THNSL2 (Threonine synthase-like 2), Macaca fascicularis [A0A7N9D3K1]

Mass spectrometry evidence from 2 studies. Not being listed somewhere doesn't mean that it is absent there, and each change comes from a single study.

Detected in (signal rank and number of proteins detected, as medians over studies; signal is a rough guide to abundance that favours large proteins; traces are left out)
liver | no. 2200 of 4300 (1 study)
spinal cord | no. 3100 of 5200 (1 study)
cerebral cortex | no. 3200 of 5300 (1 study)